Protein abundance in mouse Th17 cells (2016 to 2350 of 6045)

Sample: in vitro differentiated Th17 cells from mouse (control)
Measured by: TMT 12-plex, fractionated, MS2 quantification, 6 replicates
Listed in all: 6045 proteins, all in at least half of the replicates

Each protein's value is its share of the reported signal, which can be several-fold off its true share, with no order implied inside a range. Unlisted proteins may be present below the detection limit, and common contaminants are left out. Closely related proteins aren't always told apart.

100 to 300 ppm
Uncharacterized protein KIAA1143 homolog (1110059G10Rik)
RIKEN cDNA 1190005F20, isoform CRA_a (1190005F20Rik)
ATP-binding cassette sub-family D member 1 (Abcd1)
Medium-chain specific acyl-CoA dehydrogenase, mitochondrial (Acadm)
Short-chain specific acyl-CoA dehydrogenase, mitochondrial (Acads)
Acyl-coenzyme A thioesterase 2, mitochondrial (Acot2)
Lysophosphatidic acid phosphatase type 6 (Acp6)
Aminoacylase-1 (Acy1)
Activity-dependent neuroprotector homeobox protein 2 (Adnp2)
Arf-GAP with GTPase, ANK repeat and PH domain-containing protein 2 (Agap2)
Aminoacyl tRNA synthase complex-interacting multifunctional protein 2 (Aimp2)
Microtubule organization protein AKNA (Akna)
Aldehyde dehydrogenase family 16 member A1 (Aldh16a1)
Delta-1-pyrroline-5-carboxylate dehydrogenase, mitochondrial (Aldh4a1)
Chitobiosyldiphosphodolichol beta-mannosyltransferase (Alg1)
Anaphase-promoting complex subunit 5 (Anapc5)
AP-2 complex subunit alpha-1 (Ap2a1)
AT-rich interactive domain-containing protein 5A (Arid5a)
ADP-ribosylation factor-like protein 6-interacting protein 1 (Arl6ip1)
Acid ceramidase (Asah1)
Activating signal cointegrator 1 complex subunit 1 (Ascc1)
Isoaspartyl peptidase/L-asparaginase (Asrgl1)
Outer mitochondrial transmembrane helix translocase (Atad1)
ATPase family AAA domain-containing protein 2 (Atad2)
Autophagy-related protein 2 homolog B (Atg2b)
Atlastin-3 (Atl3)
ATP synthase F(1) complex subunit delta, mitochondrial (Atp5f1d)
ATP synthase peripheral stalk subunit F6, mitochondrial (Atp5pf)
V-type proton ATPase 116 kDa subunit a 2 (Atp6v0a2)
V-type proton ATPase subunit D (Atp6v1d)
Ataxin-2 (Atxn2)
Protein BANP (Banp)
B-cell receptor-associated protein 29 (Bcap29)
2-oxoisovalerate dehydrogenase subunit alpha (Bckdha)
Apoptosis facilitator Bcl-2-like protein 14 (Bcl2l14)
Beclin-1 (Becn1)
RecQ-like DNA helicase BLM (Blm)
Serine hydrolase BPHL (Bphl)
3'(2'),5'-bisphosphate nucleotidase 1 (Bpnt1)
Golgi-resident adenosine 3',5'-bisphosphate 3'-phosphatase (Bpnt2)
Breast cancer type 1 susceptibility protein homolog (Brca1)
Mitotic checkpoint serine/threonine-protein kinase BUB1 beta (Bub1b)
Complement C3 (C3)
Splicing factor Cactin (Cactin)
Cullin-associated NEDD8-dissociated protein 2 (Cand2)
Chromobox protein homolog 5 (Cbx5)
Coiled-coil domain-containing protein 124 (Ccdc124)
Coiled-coil domain-containing protein 127 (Ccdc127)
CD48 antigen (Cd48)
CD82 antigen (Cd82)
Centromere protein U (Cenpu)
Centrosomal protein 192 (Cep192)
Chromodomain-helicase-DNA-binding protein 6 (Chd6)
Rab proteins geranylgeranyltransferase component A 1 (Chm)
Charged multivesicular body protein 2a (Chmp2a)
Charged multivesicular body protein 2b (Chmp2b)
Charged multivesicular body protein 5 (Chmp5)
Protein capicua homolog (Cic)
CDGSH iron-sulfur domain-containing protein 3, mitochondrial (Cisd3)
Chloride intracellular channel protein 4 (Clic4)
Calponin-2 (Cnn2)
Coatomer subunit gamma-2 (Copg2)
Coronin-7 (Coro7)
Copine-3 (Cpne3)
Cleavage and polyadenylation specificity factor subunit 7 (Cpsf7)
Cellular retinoic acid-binding protein 2 (Crabp2)
Tyrosine-protein kinase CSK (Csk)
RNA polymerase II subunit A C-terminal domain phosphatase (Ctdp1)
CWF19-like protein 2 (Cwf19l2)
Cytochrome P450 20A1 (Cyp20a1)
Dolichyl-diphosphooligosaccharide--protein glycosyltransferase subunit DAD1 (Dad1)
Acyl-CoA-binding protein (Dbi)
Lariat debranching enzyme (Dbr1)
DDB1- and CUL4-associated factor 1 (Dcaf1)
DCN1-like protein 1 (Dcun1d1)
ATP-dependent RNA helicase DDX55 (Ddx55)
DENN domain-containing protein 4B (Dennd4b)
Deoxyribose-phosphate aldolase (Dera)
ATP-dependent RNA helicase DHX58 (Dhx58)
DnaJ homolog subfamily C member 9 (Dnajc9)
Dipeptidyl peptidase 4 (Dpp4)
Developmentally-regulated GTP-binding protein 1 (Drg1)
Dual specificity protein phosphatase 12 (Dusp12)
Delta(3,5)-Delta(2,4)-dienoyl-CoA isomerase, mitochondrial (Ech1)
Enhancer of mRNA-decapping protein 4 (Edc4)
Selenocysteine-specific elongation factor (Eefsec)
Protein EFR3 homolog A (Efr3a)
Eukaryotic translation initiation factor 3 subunit K (Eif3k)
Elongin-B (Elob)
Emerin (Emd)
Ribosomal RNA small subunit methyltransferase NEP1 (Emg1)
Epsin-1 (Epn1)
DNA excision repair protein ERCC-6-like (Ercc6l)
Erlin-2 (Erlin2)
FAS-associated factor 1 (Faf1)
Protein FAM162A (Fam162a)
Fanconi anemia group D2 protein homolog (Fancd2)
Fanconi anemia group I protein homolog (Fanci)
Fatty acyl-CoA reductase 1 (Far1)
Adrenodoxin, mitochondrial (Fdx1)
NADPH:adrenodoxin oxidoreductase, mitochondrial (Fdxr)
FGFR1 oncogene partner 2 homolog (Fgfr1op2)
Forkhead box protein P1 (Foxp1)
Tissue alpha-L-fucosidase (Fuca1)
GA-binding protein alpha chain (Gabpa)
Large ribosomal subunit protein mL64 (Gadd45gip1)
Galactokinase (Galk1)
N-acetylgalactosamine kinase (Galk2)
Polypeptide N-acetylgalactosaminyltransferase 2 (Galnt2)
Gem (Nuclear organelle) associated protein 4 (Gemin4)
Ribosome-releasing factor 2, mitochondrial (Gfm2)
GDP-L-fucose synthase (Gfus)
Alpha-galactosidase (Gla)
Lactoylglutathione lyase (Glo1)
Glyoxalase domain-containing protein 4 (Glod4)
Guanine nucleotide-binding protein G(s) subunit alpha isoforms XLas (Gnas)
Guanine nucleotide-binding protein-like 1 (Gnl1)
Glucosamine-6-phosphate deaminase 1 (Gnpda1)
GRB2-related adaptor protein 2 (Grap2)
Glutathione synthetase (Gss)
General transcription factor IIH subunit 4 (Gtf2h4)
General transcription factor IIIC, polypeptide 3 (Gtf3c3)
Histone acetyltransferase type B catalytic subunit (Hat1)
HAUS augmin-like complex subunit 7 (Haus7)
HBS1-like protein (Hbs1l)
E3 ubiquitin-protein ligase HERC2 (Herc2)
Protein HIRA (Hira)
Hydroxymethylglutaryl-CoA lyase, mitochondrial (Hmgcl)
Heme oxygenase 2 (Hmox2)
Hippocalcin-like protein 1 (Hpcal1)
Heat shock 70 kDa protein 14 (Hspa14)
Interferon-induced helicase C domain-containing protein 1 (Ifih1)
Immunoglobulin-binding protein 1 (Igbp1)
Inosine-5'-monophosphate dehydrogenase (Impdh1)
Inhibitor of growth protein 5 (Ing5)
Phosphatidylinositide phosphatase SAC2 (Inpp5f)
Integrator complex subunit 14 (Ints14)
Importin-11 (Ipo11)
Importin-4 (Ipo4)
Iron-responsive element-binding protein 2 (Ireb2)
Pre-mRNA-splicing factor ISY1 homolog (Isy1)
Protein Jumonji (Jarid2)
Junction plakoglobin (Jup)
Histone acetyltransferase KAT2B (Kat2b)
Histone acetyltransferase KAT5 (Kat5)
Lysine-specific demethylase 4B (Kdm4b)
Lysine-specific demethylase 5A (Kdm5a)
Lysine-specific demethylase 6A (Kdm6a)
Kinesin-like protein KIF3B (Kif3b)
Importin subunit alpha-4 (Kpna3)
Krev interaction trapped protein 1 (Krit1)
Lipid droplet-associated hydrolase (Ldah)
Mitochondrial proton/calcium exchanger protein (Letm1)
Llph
Lymphoid-restricted membrane protein (Lrmp)
Leucine-rich repeat-containing protein 41 (Lrrc41)
Leucine-rich repeat-containing protein 59 (Lrrc59)
Volume-regulated anion channel subunit LRRC8C (Lrrc8c)
U6 snRNA-associated Sm-like protein LSm3 (Lsm3)
U6 snRNA-associated Sm-like protein LSm4 (Lsm4)
E3 ubiquitin-protein ligase listerin (Ltn1)
Putative RNA-binding protein Luc7-like 1 (Luc7l)
Putative RNA-binding protein Luc7-like 2 (Luc7l2)
Acyl-protein thioesterase 2 (Lypla2)
Maged2 protein (Maged2)
Mitogen-activated protein kinase kinase kinase 1 (Map3k1)
Mitogen-activated protein kinase kinase kinase 2 (Map3k2)
Mitogen-activated protein kinase kinase kinase kinase 1 (Map4k1)
Microtubule-associated protein RP/EB family member 2 (Mapre2)
MARCKS-related protein (Marcksl1)
Mediator of RNA polymerase II transcription subunit 17 (Med17)
Mediator of RNA polymerase II transcription subunit 4 (Med4)
Menin (Men1)
Methionine aminopeptidase 1 (Metap1)
Alpha-1,3-mannosyl-glycoprotein 2-beta-N-acetylglucosaminyltransferase (Mgat1)
MICOS complex subunit MIC13 (Micos13)
GATOR2 complex protein MIOS (Mios)
Mortality factor 4-like protein 2 (Morf4l2)
Large ribosomal subunit protein uL15m (Mrpl15)
Large ribosomal subunit protein uL30m (Mrpl30)
Large ribosomal subunit protein mL49 (Mrpl49)
Small ribosomal subunit protein mS25 (Mrps25)
Large ribosomal subunit protein mL65 (Mrps30)
Unconventional myosin-X (Myo10)
N-alpha-acetyltransferase 25, NatB auxiliary subunit (Naa25)
N-alpha-acetyltransferase 50 (Naa50)
NGFI-A-binding protein 2 (Nab2)
NAD kinase 2, mitochondrial (Nadk2)
Nuclear autoantigenic sperm protein (Nasp)
Nuclear cap-binding protein subunit 2 (Ncbp2)
SH2/SH3 adapter protein Nck1 (Nck1)
Nuclear distribution protein nudE homolog 1 (Nde1)
NADH dehydrogenase [ubiquinone] 1 alpha subcomplex subunit 7 (Ndufa7)
MKI67 FHA domain-interacting nucleolar phosphoprotein (Nifk)
Protein NipSnap homolog 1 (Nipsnap1)
NmrA-like family domain-containing protein 1 (Nmral1)
Nucleolar protein 16 (Nop16)
Nucleolar protein 9 (Nop9)
Nitric oxide synthase-interacting protein (Nosip)
Protein NPAT (Npat)
NPC intracellular cholesterol transporter 2 (Npc2)
Histone-lysine N-methyltransferase NSD2 (Nsd2)
5'(3')-deoxyribonucleotidase, cytosolic type (Nt5c)
5'-nucleotidase (Nt5e)
NudC domain-containing protein 3 (Nudcd3)
Nucleoporin NUP42 (Nup42)
Nucleolar and spindle-associated protein 1 (Nusap1)
Origin recognition complex subunit 1 (Orc1)
Serine/threonine-protein kinase OSR1 (Oxsr1)
Poly(A)-specific ribonuclease PARN (Parn)
Propionyl-CoA carboxylase beta chain, mitochondrial (Pccb)
Polycomb group RING finger protein 1 (Pcgf1)
Protein-L-isoaspartate(D-aspartate) O-methyltransferase (Pcmt1)
Programmed cell death protein 4 (Pdcd4)
[Pyruvate dehydrogenase (acetyl-transferring)] kinase isozyme 1, mitochondrial (Pdk1)
PDZ and LIM domain protein 1 (Pdlim1)
PDZ and LIM domain protein 2 (Pdlim2)
3-phosphoinositide-dependent protein kinase 1 (Pdpk1)
Protein pelota homolog (Pelo)
Proline-, glutamic acid- and leucine-rich protein 1 (Pelp1)
Peroxisomal biogenesis factor 3 (Pex3)
Pleckstrin homology domain-containing family O member 2 (Plekho2)
Perilipin-3 (Plin3)
DNA polymerase epsilon catalytic subunit A (Pole)
Peptidyl-prolyl cis-trans isomerase (Ppih)
Peptidyl-prolyl cis-trans isomerase-like 1 (Ppil1)
RING-type E3 ubiquitin-protein ligase PPIL2 (Ppil2)
Protein phosphatase 1A (Ppm1a)
Serine/threonine-protein phosphatase PP1-alpha catalytic subunit (Ppp1ca)
Serine/threonine-protein phosphatase PP1-beta catalytic subunit (Ppp1cb)
Neurabin-2 (Ppp1r9b)
Serine/threonine-protein phosphatase 6 catalytic subunit (Ppp6c)
DNA primase large subunit (Prim2)
5'-AMP-activated protein kinase catalytic subunit alpha-1 (Prkaa1)
Protein kinase C (Prkca)
Proline-rich protein 12 (Prr12)
Protein PRRC2B (Prrc2b)
Proteasome activator complex subunit 3 (Psme3)
Pumilio homolog 1 (Pum1)
Poliovirus receptor (Pvr)
Periodic tryptophan protein 2 homolog (Pwp2)
PWWP domain-containing DNA repair factor 3A (Pwwp3a)
Dihydropteridine reductase (Qdpr)
R3H domain-containing 1 (R3hdm1)
Rab3 GTPase-activating protein catalytic subunit (Rab3gap1)
Ras-related protein Rab-8A (Rab8a)
Ras association (RalGDS/AF-6) and pleckstrin homology domains 1 (Raph1)
RAS p21 protein activator 1 (Rasa1)
Ribonucleoprotein PTB-binding 1 (Raver1)
RNA-binding protein 3 (Rbm3)
RNA-binding protein 42 (Rbm42)
RNA-binding protein 8A (Rbm8a)
Reticulocalbin-1 (Rcn1)
Retinol dehydrogenase 13 (Rdh13)
MHC class II regulatory factor RFX1 (Rfx1)
GTP-binding protein Rheb (Rheb)
Chaperone Ric-8A (Ric8a)
Ribonuclease H2 subunit B (Rnaseh2b)
mRNA-capping enzyme (Rngtt)
mRNA cap guanine-N(7) methyltransferase (Rnmt)
Large ribosomal subunit protein uL29 (Rpl35)
Regulation of nuclear pre-mRNA domain-containing protein 2 (Rprd2)
Small ribosomal subunit protein eS12 (Rps12)
RRP15-like protein (Rrp15)
Semaphorin-4D (Sema4d)
Sentrin-specific protease 7 (Senp7)
Splicing factor 3A subunit 2 (Sf3a2)
Mitochondrial glutamate carrier 1 (Slc25a22)
Zinc transporter ZIP10 (Slc39a10)
Small acidic protein (Smap)
Sorting nexin-1 (Snx1)
Superoxide dismutase [Mn], mitochondrial (Sod2)
Spastin (Spast)
Sterol regulatory element-binding protein 2 (Srebf2)
Splicing regulatory glutamine/lysine-rich protein 1 (Srek1)
Serine/arginine-rich-splicing factor 11 (Srsf11)
Signal transducer and activator of transcription (Stat2)
Signal transducer and activator of transcription 5B (Stat5b)
Stimulator of interferon genes protein (Sting1)
Stomatin (Stom)
Steryl-sulfatase (Sts)
Syntaxin-5 (Stx5)
Transforming acidic coiled-coil-containing protein 3 (Tacc3)
TAF5-like RNA polymerase II p300/CBP-associated factor-associated factor 65 kDa subunit 5L (Taf5l)
Tapasin-related protein (Tapbpl)
Threonine--tRNA ligase, mitochondrial (Tars2)
TBC1 domain family member 1 (Tbc1d1)
TBC1 domain family member 10A (Tbc1d10a)
Transducin beta-like protein 3 (Tbl3)
Transcription factor 20 (Tcf20)
V-type proton ATPase subunit a (Tcirg1)
Testis-expressed protein 264 homolog (Tex264)
tRNA (32-2'-O)-methyltransferase regulator THADA (Thada)
Protein THEM6 (Them6)
THO complex subunit 5 homolog (Thoc5)
Cytotoxic granule associated RNA binding protein TIA1 (Tia1)
Translation machinery-associated protein 16 (Tma16)
Proton-transporting V-type ATPase complex assembly regulator TMEM9 (Tmem9)
Trafficking protein particle complex subunit 3 (Trappc3)
tRNA (guanine(26)-N(2))-dimethyltransferase (Trmt1)
Transient receptor potential cation channel subfamily V member 2 (Trpv2)
Pre-rRNA-processing protein TSR1 homolog (Tsr1)
Gamma-tubulin complex component 3 (Tubgcp3)
UDP-N-acetylhexosamine pyrophosphorylase-like protein 1 (Uap1l1)
NEDD8-activating enzyme E1 catalytic subunit (Uba3)
NEDD8-conjugating enzyme Ubc12 (Ube2m)
Ubiquitin-conjugating enzyme E2 N (Ube2n)
Ubiquitin-conjugating enzyme E2 R2 (Ube2r2)
Ubiquitin-conjugating enzyme E2 variant 2 (Ube2v2)
E3 ubiquitin-protein ligase UBR1 (Ubr1)
Ubiquitin recognition factor in ER-associated degradation protein 1 (Ufd1)
Regulator of nonsense transcripts 2 (Upf2)
Unconventional prefoldin RPB5 interactor (Uri1)
Ubiquitin carboxyl-terminal hydrolase 38 (Usp38)
U3 small nucleolar RNA-associated protein 4 homolog (Utp4)
Vacuolar protein sorting 16 (Yeast) (Vps16)
Vacuolar protein sorting-associated protein 35 (Vps35)
Vacuolar protein sorting-associated protein 45 (Vps45)
Vacuolar protein sorting-associated protein 4A (Vps4a)
Vesicle transport through interaction with t-SNAREs 1B homolog (Vti1b)
WW domain-binding protein 2 (Wbp2)
WD repeat-containing protein 26 (Wdr26)
pre-mRNA 3' end processing protein WDR33 (Wdr33)
WD repeat-containing protein 5 (Wdr5)
WD repeat-containing protein 82 (Wdr82)
WD repeat-containing protein 90 (Wdr90)
YEATS domain-containing protein 2 (Yeats2)
Zinc finger MYND domain-containing protein 11 (Zmynd11)
BUB3-interacting and GLEBS motif-containing protein ZNF207 (Znf207)
Zinc finger protein 280C (Znf280c)
Zinc finger protein 280D (Znf280d)
DBIRD complex subunit ZNF326 (Znf326)
Zinc finger protein 48 (Znf48)
E3 ubiquitin-protein ligase ZNF598 (Znf598)
Zyxin (Zyx)